Canis lupus F11R, Junctional adhesion molecule 1

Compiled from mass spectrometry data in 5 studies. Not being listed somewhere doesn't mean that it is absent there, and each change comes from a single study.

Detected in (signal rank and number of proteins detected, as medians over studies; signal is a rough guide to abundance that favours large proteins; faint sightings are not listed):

- cerebrospinal fluid; #210 of 1000 (1 study)
- endothelial colony-forming cells; #840 of 7200 (1 study)

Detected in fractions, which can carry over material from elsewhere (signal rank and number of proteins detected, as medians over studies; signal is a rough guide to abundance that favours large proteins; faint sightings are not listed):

- MDCK cells, extracellular vesicles; #140 of 780 (1 study)
- cerebrospinal fluid, depleted of abundant proteins; #240 of 1100 (1 study)
- dog uterine stromal cells, extracellular vesicles; #530 of 2200 (1 study)

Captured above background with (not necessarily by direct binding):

- streptavidin pull-downs of APEX2 proximity-labelled proteins from MDCK-II cells; Pals1-APEX2-EGFP with H2O2 (0 min) vs no-peroxide control: quantified only in Pals1 0 min (n=3)
- streptavidin pull-downs of APEX2 proximity-labelled proteins from MDCK-II cells; Pals1-APEX2-EGFP (0 min) vs NES-APEX2 control: 2.3× (n=4)

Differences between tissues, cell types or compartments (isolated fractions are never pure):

- pooled cerebrospinal fluid from dogs; SEC fraction 3 (EV-enriched) vs intact CSF: 13× lower (n=3)